**Homo sapiens B7Z4U9 – Calpastatin**

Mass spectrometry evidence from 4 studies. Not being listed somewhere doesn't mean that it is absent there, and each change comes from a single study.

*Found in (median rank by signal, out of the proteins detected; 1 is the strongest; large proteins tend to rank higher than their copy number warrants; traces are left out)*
* podocytes — #430 of 2900 (1 study)
* U-87 MG cells — #3000 of 7400 (1 study)
* GAMG cells — #3200 of 7400 (1 study)
* HaCaT cells — #3600 of 8400 (1 study)
* HEK293T cells — #4800 of 8100 (1 study)
* HEK293 cells — #5500 of 8200 (1 study)

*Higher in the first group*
* high-irradiance blue light vs dark control — human HaCaT keratinocytes — quantified only in blue light (n=3)
* high-irradiance red light vs dark control — human HaCaT keratinocytes — quantified only in red light (n=4)